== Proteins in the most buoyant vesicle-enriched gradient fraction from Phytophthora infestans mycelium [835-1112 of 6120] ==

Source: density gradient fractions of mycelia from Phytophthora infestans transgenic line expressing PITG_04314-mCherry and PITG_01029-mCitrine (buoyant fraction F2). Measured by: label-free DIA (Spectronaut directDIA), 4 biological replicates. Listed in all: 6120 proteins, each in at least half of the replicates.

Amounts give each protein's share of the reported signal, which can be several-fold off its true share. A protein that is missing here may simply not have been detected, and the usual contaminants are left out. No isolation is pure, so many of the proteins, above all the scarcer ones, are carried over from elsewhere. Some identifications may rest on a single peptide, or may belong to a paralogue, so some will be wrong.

835. PITG_14108 conserved hypothetical protein  0.014%
836. PITG_09898 ras-like protein  0.014%
837. PITG_03460 seryl-tRNA synthetase  0.014%
838. PITG_00930 conserved hypothetical protein  0.014%
839. PITG_15407 ribosomal protein L34  0.014%
840. PITG_11965 conserved hypothetical protein  0.014%
841. PITG_06906 conserved hypothetical protein  0.014%
842. PITG_01832 protein kinase  0.014%
843. PITG_12157 conserved hypothetical protein  0.014%
844. PITG_02483 3-ketodihydrosphingosine reductase, putative  0.014%
845. PITG_17725 conserved hypothetical protein  0.014%
846. PITG_05049 Crinkler (CRN) family protein  0.014%
847. PITG_09387 aspartyl protease family A01A, putative  0.014%
848. PITG_06860 ATP-binding Cassette (ABC) Superfamily  0.014%
849. PITG_22568 nuclease, putative  0.014%
850. PITG_02740 acetolactate synthase, mitochondrial precursor  0.014%
851. PITG_13826 hybrid signal transduction histidine kinase, putative  0.014%
852. PITG_08416 conserved hypothetical protein  0.014%
853. PITG_18473 3-phosphoinositide-dependent protein kinase, putative  0.014%
854. PITG_03993 eukaryotic translation initiation factor 3 subunit H, putative  0.014%
855. PITG_03828 conserved hypothetical protein  0.014%
856. PITG_01654 Delta(5) fatty acid desaturase, putative  0.014%
857. PITG_01605 serine palmitoyltransferase, putative  0.014%
858. PITG_16021 conserved hypothetical protein  0.014%
859. PITG_13558 ATP-binding Cassette (ABC) Superfamily  0.014%
860. PITG_14133 programmed cell death protein, putative  0.014%
861. PITG_03388 lectin, putative  0.014%
862. PITG_17404 guanine nucleotide-binding protein  0.014%
863. PITG_17958 heme/steroid binding domain-containing protein, putative  0.014%
864. PITG_16107 rRNA biogenesis protein rrp5  0.014%
865. PITG_07948 choline dehydrogenase, putative  0.014%
866. PITG_22661 Nitric oxide dioxygenase (Pi-NOD1)  0.014%
867. PITG_09413 sterol 3-beta-glucosyltransferase, putative  0.014%
868. PITG_07243 conserved hypothetical protein  0.014%
869. PITG_02684 peptidyl-tRNA hydrolase, putative  0.014%
870. PITG_01450 HECT E3 ubiquitin ligase, putative  0.014%
871. PITG_05578 catalase-peroxidase, putative  0.014%
872. PITG_02401 phosphatidylinositol-3,4,5-trisphosphate 3-phosphatase, putative  0.014%
873. PITG_14697 cystathionine beta-synthase  0.014%
874. PITG_01223 conserved hypothetical protein  0.014%
875. PITG_11653 conserved hypothetical protein  0.014%
876. PITG_12545 croquemort-like mating protein M82, putative  0.014%
877. PITG_10858 glycine cleavage system H protein, mitochondrial precursor  0.014%
878. PITG_10600 conserved hypothetical protein  0.013%
879. PITG_03614 signal recognition particle receptor subunit alpha  0.013%
880. PITG_19669 ubiquitin-like protein/ribosomal protein  0.013%
881. PITG_01963 conserved hypothetical protein  0.013%
882. PITG_03220 proteasome subunit beta type-7, putative  0.013%
883. PITG_01408 D-isomer specific 2-hydroxyacid dehydrogenase, putative  0.013%
884. PITG_06871 ankyrin-like protein  0.013%
885. PITG_18717 H/ACA ribonucleoprotein complex subunit 3  0.013%
886. PITG_13395 P-type ATPase (P-ATPase) Superfamily  0.013%
887. PITG_10462 conserved hypothetical protein  0.013%
888. PITG_11232 conserved hypothetical protein  0.013%
889. PITG_17359 calcium/calmodulin-dependent protein kinase kinase, putative  0.013%
890. PITG_12318 ATP-binding Cassette (ABC) Superfamily  0.013%
891. PITG_21620 fumarylacetoacetate (FAA) hydrolase, putative  0.013%
892. PITG_16671 26S proteasome non-ATPase regulatory subunit 3  0.013%
893. PITG_15078 actin-like protein  0.013%
894. PITG_08802 NAD-specific glutamate dehydrogenase, putative  0.013%
895. PITG_07914 synaptobrevin-like protein  0.013%
896. PITG_16132 phosphatidylinositide phosphatase SAC1  0.013%
897. PITG_05778 conserved hypothetical protein  0.013%
898. PITG_05552 heat shock protein 75 kDa, mitochondrial precursor  0.013%
899. PITG_03574 serine/threonine-protein phosphatase 4 catalytic subunit  0.013%
900. PITG_11648 chitobiosyldiphosphodolichol beta-mannosyltransferase, putative  0.013%
901. PITG_12256 anoctamin-like protein  0.013%
902. PITG_18713 Rab6 family GTPase, putative  0.013%
903. PITG_10929 proteasome subunit alpha, putative  0.013%
904. PITG_02267 coatomer subunit beta, putative  0.013%
905. PITG_11588 hypothetical cleavage-induced protein  0.013%
906. PITG_15834 transmembrane protein, putative  0.013%
907. PITG_06597 protein phosphatase 2A regulatory B subunit, putative  0.013%
908. PITG_14808 ferrochelatase, mitochondrial precursor  0.013%
909. PITG_11782 calcium-binding protein, putative  0.013%
910. PITG_09450 conserved hypothetical protein  0.013%
911. PITG_03594 protein transporter Sec31A, putative  0.013%
912. PITG_08901 protein kinase, putative  0.013%
913. PITG_14181 long-chain fatty acid transporter, putative  0.013%
914. PITG_17326 conserved hypothetical protein  0.013%
915. PITG_12514 bifunctional aspartokinase/homoserine dehydrogenase, putative  0.013%
916. PITG_06510 conserved hypothetical protein  0.013%
917. PITG_12053 acetylornithine aminotransferase, mitochondrial precursor  0.013%
918. PITG_17929 signal peptidase complex catalytic subunit SEC11A, putative  0.013%
919. PITG_05007 glutaminyl-tRNA synthetase, putative  0.013%
920. PITG_03593 alanine aminotransferase 2  0.013%
921. PITG_06215 conserved hypothetical protein  0.013%
922. PITG_14970 protein kinase, putative  0.013%
923. PITG_13728 NADH dehydrogenase  0.013%
924. PITG_02344 5-oxoprolinase  0.013%
925. PITG_20795 ribosomal protein  0.013%
926. PITG_09576 orotidine 5'-phosphate decarboxylase, putative  0.013%
927. PITG_11424 conserved hypothetical protein  0.012%
928. PITG_03551 histone H3  0.012%
929. PITG_17244 zinc finger CDGSH domain-containing protein 1  0.012%
930. PITG_02998 S-adenosyl-L-methionine-dependent methyltransferase, putative  0.012%
931. PITG_00973 conserved hypothetical protein  0.012%
932. PITG_02261 C2 domain-containing protein, putative  0.012%
933. PITG_02580 conserved hypothetical protein  0.012%
934. PITG_00177 allantoicase  0.012%
935. PITG_10168 conserved hypothetical protein  0.012%
936. PITG_00172 proteasome subunit alpha, putative  0.012%
937. PITG_09442 40S ribosomal protein S21  0.012%
938. PITG_09445 conserved hypothetical protein  0.012%
939. PITG_14863 NADH-ubiquinone oxidoreductase, putative  0.012%
940. PITG_14111 vacuolar protein sorting-associated protein, putative  0.012%
941. PITG_21127 adenine phosphoribosyltransferase, putative  0.012%
942. PITG_20717 conserved hypothetical protein  0.012%
943. PITG_10183 conserved hypothetical protein  0.012%
944. PITG_07279 transmembrane protein, putative  0.012%
945. PITG_11569 metalloprotease family M17, putative  0.012%
946. PITG_01184 eukaryotic translation initiation factor 3 subunit G, putative  0.012%
947. PITG_19535 proteasome subunit beta, putative  0.012%
948. PITG_10513 proteasome subunit alpha type-6, putative  0.012%
949. PITG_02546 ubiquitin carboxyl-terminal hydrolase, putative  0.012%
950. PITG_01227 conserved hypothetical protein  0.012%
951. PITG_11086 HIT domain-containing protein, putative  0.012%
952. PITG_02034 zinc transporter, putative  0.012%
953. PITG_07530 conserved hypothetical protein  0.012%
954. PITG_14563 ubiquinone biosynthesis monooxygenase, putative  0.012%
955. PITG_15242 phosphate acetyltransferase  0.012%
956. PITG_09443 prefoldin subunit 2, putative  0.012%
957. PITG_05672 conserved hypothetical protein  0.012%
958. PITG_07974 conserved hypothetical protein  0.012%
959. PITG_21151 Annexin (Annexin) Family  0.012%
960. PITG_05282 phosphatidylinositol-4-phosphate-5-kinase (PIPK-D1/GPCR-PIPK)  0.012%
961. PITG_02824 Sulfate Permease (SulP) Family  0.012%
962. PITG_08692 conserved hypothetical protein  0.012%
963. PITG_17753 NADP-dependent malic enzyme  0.012%
964. PITG_07955 xaa-Pro dipeptidase, metalloprotease family M24B, putative  0.012%
965. PITG_01960 conserved hypothetical protein  0.012%
966. PITG_17983 adenylosuccinate lyase  0.012%
967. PITG_19665 conserved hypothetical protein  0.012%
968. PITG_02853 3,2-trans-enoyl-CoA isomerase, mitochondrial precursor  0.012%
969. PITG_03436 conserved hypothetical protein  0.012%
970. PITG_19164 Mitochondrial Protein Translocase (MPT) Family  0.011%
971. PITG_18725 conserved hypothetical protein  0.011%
972. PITG_03685 2-amino-3-ketobutyrate coenzyme A ligase, mitochondrial precursor  0.011%
973. PITG_05410 transmembrane protein, putative  0.011%
974. PITG_00594 chaperone protein dnaJ, putative  0.011%
975. PITG_19932 nicotinate-nucleotide pyrophosphorylase, putative  0.011%
976. PITG_05465 L-gulonolactone oxidase, putative  0.011%
977. PITG_13139 threonine synthase  0.011%
978. PITG_01622 myosin-like protein  0.011%
979. PITG_21886 histidyl-tRNA synthetase  0.011%
980. PITG_01947 COPII coat assembly protein SEC16, putative  0.011%
981. PITG_14573 AP-3 complex subunit delta, putative  0.011%
982. PITG_05391 histone H1, putative  0.011%
983. PITG_07277 exopolysaccharide phosphotransferase, putative  0.011%
984. PITG_05301 translation elongation factor 1-alpha, putative  0.011%
985. PITG_09434 conserved hypothetical protein  0.011%
986. PITG_00058 protease inhibitor EpiC4  0.011%
987. PITG_13512 peptidyl-prolyl cis-trans isomerase B precursor  0.011%
988. PITG_15467 conserved hypothetical protein  0.011%
989. PITG_07342 conserved hypothetical protein  0.011%
990. PITG_01082 ran-specific GTPase-activating protein, putative  0.011%
991. PITG_09285 conserved hypothetical protein  0.011%
992. PITG_08049 Equilibrative Nucleoside Transporter (ENT) Family  0.011%
993. PITG_02555 conserved hypothetical protein  0.011%
994. PITG_13366 conserved hypothetical protein  0.011%
995. PITG_13775 phosphatidylinositol kinase (PIK-J)  0.011%
996. PITG_07707 conserved hypothetical protein  0.011%
997. PITG_00062 Mitochondrial Protein Translocase (MPT) Family  0.011%
998. PITG_10195 acyl-CoA desaturase  0.011%
999. PITG_09348 glutaredoxin, putative  0.011%
1000. PITG_10765 beta-glucan synthesis-associated protein, putative  0.011%
1001. PITG_05540 conserved hypothetical protein  0.011%
1002. PITG_06853 conserved hypothetical protein  0.011%
1003. PITG_11291 conserved hypothetical protein  0.011%
1004. PITG_18375 UDP-glucose 6-dehydrogenase  0.011%
1005. PITG_03101 conserved hypothetical protein  0.011%
1006. PITG_13939 conserved hypothetical protein  0.011%
1007. PITG_07715 ATP-binding Cassette (ABC) Superfamily  0.011%
1008. PITG_19671 N-acetyltransferase 10  0.011%
1009. PITG_03661 cysteinyl-tRNA synthetase, putative  0.011%
1010. PITG_12535 eukaryotic peptide chain release factor subunit 1  0.011%
1011. PITG_07903 26S proteasome non-ATPase regulatory subunit, putative  0.011%
1012. PITG_03616 conserved hypothetical protein  0.011%
1013. PITG_09726 phosphoribosylaminoimidazole carboxylase  0.011%
1014. PITG_17708 conserved hypothetical protein  0.011%
1015. PITG_22928 glutaryl-CoA dehydrogenase, putative  0.011%
1016. PITG_08827 VAC14 family protein  0.011%
1017. PITG_11117 conserved hypothetical protein  0.011%
1018. PITG_06896 proline iminopeptidase  0.011%
1019. PITG_11171 conserved hypothetical protein  0.011%
1020. PITG_02812 type I inositol-3,4-bisphosphate 4-phosphatase, putative  0.011%
1021. PITG_19537 calnexin, putative  0.011%
1022. PITG_18054 50S ribosomal protein L7/L12, putative  0.011%
1023. PITG_13296 aldose 1-epimerase, putative  0.011%
1024. PITG_08657 conserved hypothetical protein  0.01%
1025. PITG_13842 conserved hypothetical protein  0.01%
1026. PITG_13302 calcineurin-like phosphoesterase  0.01%
1027. PITG_14917 thioredoxin-like protein  0.01%
1028. PITG_01004 hypothetical protein  0.01%
1029. PITG_00715 thioredoxin, putative  0.01%
1030. PITG_11969 ATP-binding Cassette (ABC) Superfamily  0.01%
1031. PITG_13103 fimbrin-like protein  0.01%
1032. PITG_01036 phenylalanyl-tRNA synthetase alpha chain  0.01%
1033. PITG_13403 sphingolipid delta(4)-desaturase DES1-like protein  0.01%
1034. PITG_09706 proteasome subunit beta, putative  0.01%
1035. PITG_08014 proteasome subunit beta type-2, putative  0.01%
1036. PITG_18089 protein transporter Sec61 subunit alpha, putative  0.01%
1037. PITG_13918 N-terminal acetyltransferase A complex subunit nat1-like protein  0.01%
1038. PITG_03246 conserved hypothetical protein  0.01%
1039. PITG_15980 glycoside hydrolase, putative  0.01%
1040. PITG_12528 conserved hypothetical protein  0.01%
1041. PITG_20689 eukaryotic translation initiation factor 3 subunit H, putative  0.01%
1042. PITG_02607 peroxisomal multifunctional enzyme, putative  0.01%
1043. PITG_03039 conserved hypothetical protein  0.01%
1044. PITG_08184 phosphatidylinositide phosphatase SAC1-like protein  0.01%
1045. PITG_11702 conserved hypothetical protein  0.01%
1046. PITG_17489 conserved hypothetical protein  0.01%
1047. PITG_08704 fatty acid desaturase, putative  0.01%
1048. PITG_19772 hypothetical protein  0.01%
1049. PITG_15321 aminomethyltransferase  0.01%
1050. PITG_05318 N-(5'-phosphoribosyl)anthranilate isomerase indole-3-glycerol-phosphate synthase, putative  0.01%
1051. PITG_20201 divalent anion:Na symporter (DASS) family protein  0.01%
1052. PITG_02112 3-hydroxyisobutyryl-CoA hydrolase, putative  0.01%
1053. PITG_08780 Sulfate Permease (SulP) Family  0.01%
1054. PITG_09986 conserved hypothetical protein  0.0099%
1055. PITG_15641 conserved hypothetical protein  0.0099%
1056. PITG_18374 lysophosphatidylcholine acyltransferase, putative  0.0099%
1057. PITG_14835 conserved hypothetical protein  0.0099%
1058. PITG_00941 60S ribosomal protein L21-1  0.0099%
1059. PITG_09722 thioredoxin H-type  0.0099%
1060. PITG_17516 S-adenosylmethionine synthetase 2  0.0099%
1061. PITG_05579 catalase-peroxidase, putative  0.0098%
1062. PITG_07953 3-ketoacyl-CoA thiolase A  0.0098%
1063. PITG_08196 conserved hypothetical protein  0.0098%
1064. PITG_01322 myosin-like protein  0.0098%
1065. PITG_19234 choline/Carnitine O-acyltransferase, putative  0.0097%
1066. PITG_07160 serine protease family S10, putative  0.0097%
1067. PITG_13832 delta-aminolevulinic acid dehydratase, putative  0.0097%
1068. PITG_07115 ATP-binding Cassette (ABC) Superfamily  0.0097%
1069. PITG_12099 serine protease family S09A, putative  0.0096%
1070. PITG_03224 conserved hypothetical protein  0.0096%
1071. PITG_13831 tryptophanyl-tRNA synthetase  0.0096%
1072. PITG_01171 signal recognition particle, putative  0.0096%
1073. PITG_08609 endomembrane protein 70-like protein, putative  0.0096%
1074. PITG_10862 cytochrome c oxidase assembly protein COX11, mitochondrial precursor  0.0096%
1075. PITG_13762 flavodoxin-like protein  0.0096%
1076. PITG_13341 2,4-dienoyl-CoA reductase, mitochondrial precursor  0.0095%
1077. PITG_00787 CRM1 C terminal Exportin 1-like protein  0.0095%
1078. PITG_14722 12-oxophytodienoate reductase, putative  0.0095%
1079. PITG_03549 coatomer subunit gamma, putative  0.0095%
1080. PITG_16353 conserved hypothetical protein  0.0094%
1081. PITG_02621 CTP synthase, putative  0.0094%
1082. PITG_00746 conserved hypothetical protein  0.0094%
1083. PITG_14888 conserved hypothetical protein  0.0094%
1084. PITG_18474 CCR4-NOT transcription complex subunit, putative  0.0093%
1085. PITG_04831 regulator of chromosome condensation (RCC1)-like protein  0.0093%
1086. PITG_08032 P-type ATPase (P-ATPase) Superfamily  0.0093%
1087. PITG_08851 FKBP-type peptidyl-prolyl cis-trans isomerase, putative  0.0093%
1088. PITG_01502 Cullin-associated NEDD8-dissociated protein, putative  0.0093%
1089. PITG_09995 conserved hypothetical protein  0.0093%
1090. PITG_18650 proteasomal ubiquitin receptor ADRM1-like protein  0.0093%
1091. PITG_15609 conserved hypothetical protein  0.0093%
1092. PITG_17993 conserved hypothetical protein  0.0093%
1093. PITG_20463 vacuolar protein sorting-associated protein 33A, putative  0.0093%
1094. PITG_07275 conserved hypothetical protein  0.0092%
1095. PITG_11993 glycoside hydrolase, putative  0.0092%
1096. PITG_07285 conserved hypothetical protein  0.0092%
1097. PITG_05669 conserved hypothetical protein  0.0092%
1098. PITG_01846 actin-related protein 2/3 complex subunit, putative  0.0092%
1099. PITG_03360 AP-4 complex subunit epsilon, putative  0.0092%
1100. PITG_11630 eukaryotic translation initiation factor 1A, putative  0.0092%
1101. PITG_15243 phosphate acetyltransferase  0.0092%
1102. PITG_03027 UDP-N-acetylhexosamine pyrophosphorylase, putative  0.0091%
1103. PITG_05386 Zinc (Zn2)-Iron (Fe2) Permease (ZIP) Family  0.0091%
1104. PITG_12478 conserved hypothetical protein  0.009%
1105. PITG_00148 programmed cell death 6-interacting protein, putative  0.009%
1106. PITG_01694 peptidyl-prolyl cis-trans isomerase 1  0.009%
1107. PITG_10335 carnitine O-palmitoyltransferase 2, putative  0.009%
1108. PITG_00967 conserved hypothetical protein  0.009%
1109. PITG_08462 actin-related protein 2/3 complex subunit 3, putative  0.009%
1110. PITG_00882 ATP-binding Cassette (ABC) Superfamily  0.009%
1111. PITG_10980 phosphatidylinositol-4-phosphate-5-kinase (Pi-PIPK-D2)  0.009%
1112. PITG_00070 conserved hypothetical protein  0.009%